Proteome of Flt3 ligand-expanded splenic dendritic cells from lean and obese (ob/ob) mice [1-277 of 555]

Dendritic cells are the antigen-presenting cells that start antigen-specific immune responses by displaying peptides on MHC class II. Here, dendritic cell numbers were first expanded in control C57BL/6 and leptin-deficient ob/ob mice, a model of obesity and type 2 diabetes, by implanting melanoma cells that secrete Flt3 ligand. The cells were then purified from the spleen on a density gradient and analysed as whole-cell lysates. The study was designed to map glycation and oxidation modifications on proteins, so digestion used several proteases and the search allowed many modified forms.

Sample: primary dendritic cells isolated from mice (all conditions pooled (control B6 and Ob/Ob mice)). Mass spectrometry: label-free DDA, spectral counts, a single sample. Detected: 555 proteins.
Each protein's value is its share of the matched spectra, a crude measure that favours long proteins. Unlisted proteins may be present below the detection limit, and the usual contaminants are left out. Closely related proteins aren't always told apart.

* Lcp1 – Plastin-2 [Q61233] [1.4%]
* Myh9 – Myosin-9 [Q8VDD5] [1.4%]
* Actb – Actin, cytoplasmic 1 [P60710] [1.2%]
* Hsp90aa1 – Heat shock protein HSP 90-alpha [P07901] [1.1%]
* Iqgap1 – Ras GTPase-activating-like protein IQGAP1 [Q9JKF1] [1.1%]
* Tln1 – Talin-1 [P26039] [1%]
* Tkt – Transketolase [P40142] [0.85%]
* Cltc – Clathrin heavy chain 1 [Q68FD5] [0.84%]
* Uba1 – Ubiquitin-like modifier-activating enzyme 1 [Q02053] [0.82%]
* H4c1 – Histone H4 [P62806] [0.82%]
* Hspa8 – Heat shock cognate 71 kDa protein [P63017] [0.77%]
* Prpf8 – Pre-mRNA-processing-splicing factor 8 [Q99PV0] [0.75%]
* Anxa6 – Annexin A6 [P14824] [0.71%]
* Eef2 – Elongation factor 2 [P58252] [0.71%]
* Pkm – Pyruvate kinase PKM [P52480] [0.69%]
* Actn4 – Alpha-actinin-4 [P57780] [0.61%]
* Hsp90ab1 – Heat shock protein HSP 90-beta [P11499] [0.61%]
* Eno1 – Alpha-enolase [P17182] [0.59%]
* Lmnb1 – Lamin-B1 [P14733] [0.55%]
* Aco2 – Aconitate hydratase, mitochondrial [Q99KI0] [0.55%]
* Dhx9 – ATP-dependent RNA helicase A [O70133] [0.55%]
* Flna – Filamin-A [Q8BTM8] [0.55%]
* Pdia3 – Protein disulfide-isomerase A3 [P27773] [0.53%]
* Ptprc – Receptor-type tyrosine-protein phosphatase C [P06800] [0.53%]
* Sf3b3 – Splicing factor 3B subunit 3 [Q921M3] [0.53%]
* Tuba1b – Tubulin alpha-1B chain [P05213] [0.53%]
* H2bc4 – Histone H2B type 1-C/E/G [Q6ZWY9] [0.52%]
* Esyt1 – Extended synaptotagmin-1 [Q3U7R1] [0.52%]
* Vars1 – Valine--tRNA ligase [Q9Z1Q9] [0.52%]
* Eif3a – Eukaryotic translation initiation factor 3 subunit A [P23116] [0.52%]
* Hnrnpu – Heterogeneous nuclear ribonucleoprotein U [Q8VEK3] [0.5%]
* Top2b – DNA topoisomerase 2-beta [Q64511] [0.5%]
* Atp5f1a – ATP synthase F(1) complex subunit alpha, mitochondrial [Q03265] [0.5%]
* Sptbn1 – Spectrin beta chain, non-erythrocytic 1 [Q62261] [0.48%]
* Hnrnpm – Heterogeneous nuclear ribonucleoprotein M [Q9D0E1] [0.48%]
* Ezr – Ezrin [P26040] [0.46%]
* Snrnp200 – U5 small nuclear ribonucleoprotein 200 kDa helicase [Q6P4T2] [0.46%]
* Uggt1 – UDP-glucose:glycoprotein glucosyltransferase 1 [Q6P5E4] [0.46%]
* Hnrnpk – Heterogeneous nuclear ribonucleoprotein K [P61979] [0.45%]
* H1-2 – Histone H1.2 [P15864] [0.45%]
* Hspa5 – Endoplasmic reticulum chaperone BiP [P20029] [0.43%]
* Coro1a – Coronin-1A [O89053] [0.41%]
* Ptbp1 – Polypyrimidine tract-binding protein 1 [P17225] [0.41%]
* Hspd1 – 60 kDa heat shock protein, mitochondrial [P63038] [0.41%]
* Dock2 – Dedicator of cytokinesis protein 2 [Q8C3J5] [0.41%]
* Hsp90b1 – Endoplasmin [P08113] [0.39%]
* Slc25a5 – ADP/ATP translocase 2 [P51881] [0.39%]
* Cct2 – T-complex protein 1 subunit beta [P80314] [0.39%]
* Vcp – Transitional endoplasmic reticulum ATPase [Q01853] [0.39%]
* Hspa9 – Stress-70 protein, mitochondrial [P38647] [0.37%]
* Ptpn6 – Tyrosine-protein phosphatase non-receptor type 6 [P29351] [0.37%]
* Ganab – Neutral alpha-glucosidase AB [Q8BHN3] [0.37%]
* Dhx15 – ATP-dependent RNA helicase DHX15 [O35286] [0.36%]
* Smchd1 – Structural maintenance of chromosomes flexible hinge domain-containing protein 1 [Q6P5D8] [0.36%]
* Cand1 – Cullin-associated NEDD8-dissociated protein 1 [Q6ZQ38] [0.36%]
* Mthfd1l – Monofunctional C1-tetrahydrofolate synthase, mitochondrial [Q3V3R1] [0.34%]
* Vcl – Vinculin [Q64727] [0.34%]
* Sf3b1 – Splicing factor 3B subunit 1 [Q99NB9] [0.34%]
* Atic – Bifunctional purine biosynthesis protein ATIC [Q9CWJ9] [0.34%]
* Plcg2 – 1-phosphatidylinositol 4,5-bisphosphate phosphodiesterase gamma-2 [Q8CIH5] [0.34%]
* Pdia4 – Protein disulfide-isomerase A4 [P08003] [0.32%]
* Acly – ATP-citrate synthase [Q91V92] [0.32%]
* Lrpprc – Leucine-rich PPR motif-containing protein, mitochondrial [Q6PB66] [0.32%]
* Mybbp1a – Myb-binding protein 1A [Q7TPV4] [0.32%]
* Pdcd6ip – Programmed cell death 6-interacting protein [Q9WU78] [0.32%]
* Ddx21 – Nucleolar RNA helicase 2 [Q9JIK5] [0.32%]
* Hcfc1 – Host cell factor 1 [Q61191] [0.32%]
* Xpo1 – Exportin-1 [Q6P5F9] [0.32%]
* Eef1a1 – Elongation factor 1-alpha 1 [P10126] [0.32%]
* Hspa4 – Heat shock 70 kDa protein 4 [Q61316] [0.32%]
* Samhd1 – Deoxynucleoside triphosphate triphosphohydrolase SAMHD1 [Q60710] [0.3%]
* Nup205 – MKIAA0225 protein [Q6ZQG1] [0.3%]
* Cct4 – T-complex protein 1 subunit delta [P80315] [0.3%]
* Pfas – Phosphoribosylformylglycinamidine synthase [Q5SUR0] [0.3%]
* Polr2a – DNA-directed RNA polymerase II subunit RPB1 [P08775] [0.3%]
* Hk1 – Hexokinase-1 [P17710] [0.3%]
* Lta4h – Leukotriene A-4 hydrolase [P24527] [0.3%]
* Ddx5 – Probable ATP-dependent RNA helicase DDX5 [Q61656] [0.3%]
* Smarca5 – SWI/SNF-related matrix-associated actin-dependent regulator of chromatin subfamily A member 5 [Q91ZW3] [0.3%]
* Pabpc1 – Polyadenylate-binding protein 1 [P29341] [0.3%]
* Myo1g – Unconventional myosin-Ig [Q5SUA5] [0.3%]
* Tubb4a – Tubulin beta-4A chain [Q9D6F9] [0.28%]
* Eftud2 – 116 kDa U5 small nuclear ribonucleoprotein component [O08810] [0.28%]
* Hp1bp3 – Heterochromatin protein 1-binding protein 3 [Q3TEA8] [0.28%]
* Mpo – Myeloperoxidase [P11247] [0.28%]
* Nup210 – Nuclear pore membrane glycoprotein 210 [Q9QY81] [0.28%]
* Psmd2 – 26S proteasome non-ATPase regulatory subunit 2 [Q8VDM4] [0.28%]
* Cct7 – T-complex protein 1 subunit eta [P80313] [0.28%]
* Sptan1 – Spectrin alpha chain, non-erythrocytic 1 [P16546] [0.28%]
* Actn1 – Alpha-actinin-1 [Q7TPR4] [0.28%]
* Parp1 – Poly [ADP-ribose] polymerase 1 [P11103] [0.27%]
* Slc25a12 – Electrogenic aspartate/glutamate antiporter SLC25A12, mitochondrial [Q8BH59] [0.27%]
* Wdr1 – WD repeat-containing protein 1 [O88342] [0.27%]
* Khsrp – Far upstream element-binding protein 2 [Q3U0V1] [0.27%]
* Lbr – Delta(14)-sterol reductase LBR [Q3U9G9] [0.27%]
* Smc1a – Structural maintenance of chromosomes protein 1A [Q9CU62] [0.27%]
* Macroh2a1 – Core histone macro-H2A.1 [Q9QZQ8] [0.27%]
* Rcc2 – Protein RCC2 [Q8BK67] [0.25%]
* Ogdh – 2-oxoglutarate dehydrogenase complex component E1 [Q60597] [0.25%]
* Ncl – Nucleolin [P09405] [0.25%]
* Actr3 – Actin-related protein 3 [Q99JY9] [0.25%]
* Ldha – L-lactate dehydrogenase A chain [P06151] [0.23%]
* Chd4 – Chromodomain-helicase-DNA-binding protein 4 [Q6PDQ2] [0.23%]
* Pml – Protein PML [Q60953] [0.23%]
* Vim – Vimentin [P20152] [0.23%]
* Myo1c – Unconventional myosin-Ic [Q9WTI7] [0.23%]
* Sf3a1 – Splicing factor 3A subunit 1 [Q8K4Z5] [0.23%]
* Mthfd1 – C-1-tetrahydrofolate synthase, cytoplasmic [Q922D8] [0.23%]
* Rps27a – Ubiquitin-ribosomal protein eS31 fusion protein [P62983] [0.21%]
* P4hb – Protein disulfide-isomerase [P09103] [0.21%]
* Tap2 – Antigen peptide transporter 2 [P36371] [0.21%]
* Arhgap45 – Rho GTPase-activating protein 45 [Q3TBD2] [0.21%]
* Nop56 – Nucleolar protein 56 [Q9D6Z1] [0.21%]
* H2ax – Histone H2AX [P27661] [0.21%]
* Sfpq – Splicing factor, proline- and glutamine-rich [Q8VIJ6] [0.21%]
* Ddb1 – DNA damage-binding protein 1 [Q3U1J4] [0.21%]
* Hnrnpl – Heterogeneous nuclear ribonucleoprotein L [Q8R081] [0.21%]
* G6pdx – Glucose-6-phosphate 1-dehydrogenase X [Q00612] [0.21%]
* Fasn – Fatty acid synthase [P19096] [0.21%]
* Cse1l – Exportin-2 [Q9ERK4] [0.21%]
* Cat – Catalase [P24270] [0.21%]
* Smc3 – Structural maintenance of chromosomes protein 3 [Q9CW03] [0.21%]
* Hyou1 – Hypoxia up-regulated protein 1 [Q9JKR6] [0.21%]
* Atp1a1 – Sodium/potassium-transporting ATPase subunit alpha-1 [Q8VDN2] [0.21%]
* Tcerg1 – Transcription elongation regulator 1 [Q8CGF7] [0.21%]
* Matr3 – Matrin-3 [Q8K310] [0.2%]
* Hnrnpul1 – Heterogeneous nuclear ribonucleoprotein U-like protein 1 [Q8VDM6] [0.2%]
* Mta2 – Metastasis-associated protein MTA2 [Q9R190] [0.2%]
* Hnrnpul2 – Heterogeneous nuclear ribonucleoprotein U-like protein 2 [Q00PI9] [0.2%]
* H3-3a – Histone H3.3 [P84244] [0.2%]
* Cct8 – T-complex protein 1 subunit theta [P42932] [0.2%]
* Hnrnpa2b1 – Heterogeneous nuclear ribonucleoproteins A2/B1 [O88569] [0.2%]
* Ap1b1 – AP-1 complex subunit beta-1 [O35643] [0.2%]
* Aldh2 – Aldehyde dehydrogenase, mitochondrial [P47738] [0.2%]
* Raver1 – Ribonucleoprotein PTB-binding 1 [Q9CW46] [0.2%]
* Pds5a – Sister chromatid cohesion protein PDS5 homolog A [Q6A026] [0.2%]
* H1-5 – Histone H1.5 [P43276] [0.2%]
* Gapdh – Glyceraldehyde-3-phosphate dehydrogenase [P16858] [0.2%]
* Stat1 – Signal transducer and activator of transcription 1 [P42225] [0.2%]
* Epx – Eosinophil peroxidase [P49290] [0.2%]
* Itgb2 – Integrin beta-2 [P11835] [0.2%]
* Mdh2 – Malate dehydrogenase, mitochondrial [P08249] [0.2%]
* Hadha – Trifunctional enzyme subunit alpha, mitochondrial [Q8BMS1] [0.18%]
* Atp5f1b – ATP synthase F(1) complex catalytic subunit beta, mitochondrial [P56480] [0.18%]
* Cap1 – Adenylyl cyclase-associated protein 1 [P40124] [0.18%]
* Calr – Calreticulin [P14211] [0.18%]
* Tcp1 – T-complex protein 1 subunit alpha [P11983] [0.18%]
* Smarca4 – SWI/SNF-related matrix-associated actin-dependent regulator of chromatin subfamily A member 4 [Q3TKT4] [0.18%]
* Il16 – Pro-interleukin-16 [O54824] [0.18%]
* Cyfip2 – Cytoplasmic FMR1-interacting protein 2 [Q5SQX6] [0.18%]
* Polr2b – DNA-directed RNA polymerase II subunit RPB2 [Q8CFI7] [0.18%]
* Copa – Coatomer subunit alpha [Q8CIE6] [0.18%]
* Erap1 – Endoplasmic reticulum aminopeptidase 1 [Q9EQH2] [0.18%]
* Dlat – Dihydrolipoyllysine-residue acetyltransferase component of pyruvate dehydrogenase complex, mitochondrial [Q8BMF4] [0.18%]
* Fubp1 – Far upstream element-binding protein 1 [Q91WJ8] [0.18%]
* Ptk2b – Protein-tyrosine kinase 2-beta [Q9QVP9] [0.18%]
* Pfn1 – Profilin-1 [P62962] [0.18%]
* Ndufs1 – NADH-ubiquinone oxidoreductase 75 kDa subunit, mitochondrial [Q91VD9] [0.18%]
* Fermt3 – Fermitin family homolog 3 [Q8K1B8] [0.18%]
* Itgal – Integrin alpha-L [P24063] [0.18%]
* Wdfy4 – WD repeat- and FYVE domain-containing protein 4 [E9Q2M9] [0.18%]
* Eif3b – Eukaryotic translation initiation factor 3 subunit B [Q8JZQ9] [0.18%]
* Kpnb1 – Importin subunit beta-1 [P70168] [0.18%]
* Canx – Calnexin [P35564] [0.16%]
* Stip1 – Stress-induced-phosphoprotein 1 [Q60864] [0.16%]
* Sec31a – Protein transport protein Sec31A [Q3UPL0] [0.16%]
* Acin1 – Apoptotic chromatin condensation inducer in the nucleus [Q9JIX8] [0.16%]
* Vps35 – Vacuolar protein sorting-associated protein 35 [Q9EQH3] [0.16%]
* Gm6793 – Heterogeneous nuclear ribonucleoprotein A3 [B2RXM2] [0.16%]
* Rangap1 – Ran GTPase-activating protein 1 [P46061] [0.16%]
* Chil3 – Chitinase-like protein 3 [O35744] [0.16%]
* Api5 – Apoptosis inhibitor 5 [O35841] [0.16%]
* Dars1 – Aspartate--tRNA ligase, cytoplasmic [Q922B2] [0.16%]
* Arhgef1 – Rho guanine nucleotide exchange factor 1 [Q61210] [0.16%]
* Cct6a – T-complex protein 1 subunit zeta [P80317] [0.16%]
* Dnm2 – Dynamin-2 [P39054] [0.16%]
* Itgam – Integrin alpha-M [P05555] [0.16%]
* Atp2a3 – Sarcoplasmic/endoplasmic reticulum calcium ATPase 3 [Q64518] [0.16%]
* Fmnl1 – Formin-like protein 1 [Q9JL26] [0.14%]
* Psmd1 – 26S proteasome non-ATPase regulatory subunit 1 [Q3TXS7] [0.14%]
* Usp5 – Ubiquitin carboxyl-terminal hydrolase 5 [P56399] [0.14%]
* Pold1 – DNA polymerase delta catalytic subunit [P52431] [0.14%]
* Ddx39b – Spliceosome RNA helicase Ddx39b [Q9Z1N5] [0.14%]
* Sec24c – SEC24 homolog C, COPII coat complex component [G3X972] [0.14%]
* Numa1 – Nuclear mitotic apparatus protein 1 [E9Q7G0] [0.14%]
* Glud1 – Glutamate dehydrogenase 1, mitochondrial [P26443] [0.14%]
* Rpl6 – Large ribosomal subunit protein eL6 [P47911] [0.14%]
* Gdi2 – Rab GDP dissociation inhibitor beta [Q61598] [0.14%]
* Snx2 – Sorting nexin-2 [Q9CWK8] [0.14%]
* Nop58 – Nucleolar protein 58 [Q6DFW4] [0.14%]
* Ppp2r1a – Serine/threonine-protein phosphatase 2A 65 kDa regulatory subunit A alpha isoform [Q76MZ3] [0.14%]
* Snd1 – Staphylococcal nuclease domain-containing protein 1 [Q78PY7] [0.14%]
* Rbm39 – RNA-binding protein 39 [Q8VH51] [0.14%]
* Prep – Prolyl endopeptidase [Q9QUR6] [0.14%]
* Ywhaz – 14-3-3 protein zeta/delta [P63101] [0.14%]
* Cd180 – CD180 antigen [Q62192] [0.14%]
* Cnot1 – CCR4-NOT transcription complex subunit 1 [Q6ZQ08] [0.14%]
* Nsf – Vesicle-fusing ATPase [P46460] [0.14%]
* Ddx3x – ATP-dependent RNA helicase DDX3X [Q62167] [0.14%]
* Trip12 – E3 ubiquitin-protein ligase TRIP12 [G5E870] [0.14%]
* Baz1b – Tyrosine-protein kinase BAZ1B [Q9Z277] [0.14%]
* Rps6 – Small ribosomal subunit protein eS6 [P62754] [0.14%]
* Cfl1 – Cofilin-1 [P18760] [0.14%]
* Dync1h1 – Cytoplasmic dynein 1 heavy chain 1 [Q9JHU4] [0.14%]
* Lnpep – Leucyl-cystinyl aminopeptidase [Q8C129] [0.14%]
* Rpl3 – Large ribosomal subunit protein uL3 [P27659] [0.14%]
* Xrn2 – 5'-3' exoribonuclease 2 [Q9DBR1] [0.14%]
* Coro7 – Coronin-7 [Q9D2V7] [0.14%]
* Tuba1a – Tubulin alpha-1A chain [P68369] [0.14%]
* Copg1 – Coatomer subunit gamma-1 [Q9QZE5] [0.14%]
* Tpr – Nucleoprotein TPR [F6ZDS4] [0.14%]
* Immt – MICOS complex subunit Mic60 [Q8CAQ8] [0.12%]
* Hsph1 – Heat shock protein 105 kDa [Q61699] [0.12%]
* Mndal – Myeloid cell nuclear differentiation antigen-like protein [D0QMC3] [0.12%]
* Parp3 – Protein mono-ADP-ribosyltransferase PARP3 [Q3ULW8] [0.12%]
* Eef1g – Elongation factor 1-gamma [Q9D8N0] [0.12%]
* Phgdh – D-3-phosphoglycerate dehydrogenase [Q61753] [0.12%]
* U2af2 – Splicing factor U2AF 65 kDa subunit [P26369] [0.12%]
* Pak2 – Serine/threonine-protein kinase PAK 2 [Q8CIN4] [0.12%]
* Ppia – Peptidyl-prolyl cis-trans isomerase A [P17742] [0.12%]
* Acsf2 – Medium-chain acyl-CoA ligase ACSF2, mitochondrial [Q8VCW8] [0.12%]
* Dpp3 – Dipeptidyl peptidase 3 [Q99KK7] [0.12%]
* Uba2 – SUMO-activating enzyme subunit 2 [Q9Z1F9] [0.12%]
* Ilf3 – Interleukin enhancer-binding factor 3 [Q9Z1X4] [0.12%]
* H1-1 – Histone H1.1 [P43275] [0.12%]
* Nup133 – Nuclear pore complex protein Nup133 [Q8R0G9] [0.12%]
* Vdac1 – Non-selective voltage-gated ion channel VDAC1 [Q60932] [0.12%]
* Nup98 – Nuclear pore complex protein Nup98-Nup96 [Q6PFD9] [0.12%]
* Sf3b2 – Splicing factor 3B subunit 2 [Q3UJB0] [0.12%]
* Pdcd11 – Protein RRP5 homolog [Q6NS46] [0.12%]
* Top1 – DNA topoisomerase 1 [Q04750] [0.12%]
* Nup93 – Nuclear pore complex protein Nup93 [Q8BJ71] [0.12%]
* Dock10 – Dedicator of cytokinesis protein 10 [Q8BZN6] [0.12%]
* Lonp1 – Lon protease homolog, mitochondrial [Q8CGK3] [0.12%]
* Cmtr1 – Cap-specific mRNA (nucleoside-2'-O-)-methyltransferase 1 [Q9DBC3] [0.12%]
* Pnkp – Bifunctional polynucleotide phosphatase/kinase [Q9JLV6] [0.12%]
* Was – Actin nucleation-promoting factor WAS [P70315] [0.12%]
* Ipo5 – Importin-5 [Q8BKC5] [0.12%]
* Srrm2 – Serine/arginine repetitive matrix protein 2 [Q8BTI8] [0.12%]
* Gsn – Gelsolin [P13020] [0.12%]
* Rars1 – Arginine--tRNA ligase, cytoplasmic [Q9D0I9] [0.12%]
* Nup155 – Nuclear pore complex protein Nup155 [Q99P88] [0.12%]
* Dock8 – Dedicator of cytokinesis protein 8 [Q8C147] [0.12%]
* Ssrp1 – FACT complex subunit SSRP1 [Q08943] [0.12%]
* Cct3 – T-complex protein 1 subunit gamma [P80318] [0.12%]
* Mmp9 – Matrix metalloproteinase-9 [P41245] [0.12%]
* Mcm3 – DNA replication licensing factor MCM3 [P25206] [0.12%]
* Ddx1 – ATP-dependent RNA helicase DDX1 [Q91VR5] [0.12%]
* Iqgap2 – Ras GTPase-activating-like protein IQGAP2 [Q3UQ44] [0.12%]
* Dpysl2 – Dihydropyrimidinase-related protein 2 [O08553] [0.12%]
* Got2 – Aspartate aminotransferase, mitochondrial [P05202] [0.12%]
* Ap2a1 – AP-2 complex subunit alpha-1 [P17426] [0.12%]
* Usp7 – Ubiquitin carboxyl-terminal hydrolase 7 [Q6A4J8] [0.12%]
* Smarcc2 – SWI/SNF complex subunit SMARCC2 [Q6PDG5] [0.11%]
* Pcbp2 – Poly(rC)-binding protein 2 [Q61990] [0.11%]
* Rack1 – Small ribosomal subunit protein RACK1 [P68040] [0.11%]
* Rpl4 – Large ribosomal subunit protein uL4 [Q9D8E6] [0.11%]
* Pelp1 – Proline-, glutamic acid- and leucine-rich protein 1 [Q9DBD5] [0.11%]
* Rps6ka3 – Ribosomal protein S6 kinase alpha-3 [P18654] [0.11%]
* Coro1b – Coronin-1B [Q9WUM3] [0.11%]
* Thrap3 – Thyroid hormone receptor-associated protein 3 [Q569Z6] [0.11%]
* Dnmt1 – DNA (cytosine-5)-methyltransferase 1 [P13864] [0.11%]
* Ran – GTP-binding nuclear protein Ran [P62827] [0.11%]
* Plec – Plectin [Q9QXS1] [0.11%]
* Eif4a1 – Eukaryotic initiation factor 4A-I [P60843] [0.11%]
* Anxa1 – Annexin A1 [P10107] [0.11%]
* Gpi – Glucose-6-phosphate isomerase [P06745] [0.11%]
* Copb2 – Coatomer subunit beta' [O55029] [0.11%]
* Tcof1 – Treacle protein [O08784] [0.11%]
* Rbm25 – RNA-binding protein 25 [B2RY56] [0.11%]
* Pcbp1 – Poly(rC)-binding protein 1 [P60335] [0.11%]
* Cct5 – T-complex protein 1 subunit epsilon [P80316] [0.11%]
* Add1 – Alpha-adducin [Q9QYC0] [0.11%]
* Syncrip – Heterogeneous nuclear ribonucleoprotein Q [Q7TMK9] [0.11%]
* Itga2b – Integrin alpha-IIb [Q9QUM0] [0.11%]
* Myo18a – Unconventional myosin-XVIIIa [Q9JMH9] [0.11%]
* Tap1 – Antigen peptide transporter 1 [P21958] [0.11%]

Actin-cytoskeleton and motility proteins typical of leukocytes lead the list, including plastin-2, myosin-9, talin-1, IQGAP1, coronin-1A and DOCK2, along with the pan-leukocyte phosphatase CD45 (Ptprc) and SHP-1 (Ptpn6). The preparation is only about 70–80% CD11c-positive, so proteins such as myeloperoxidase probably come from accompanying myeloid cells such as neutrophils. The list does not distinguish lean from obese donors.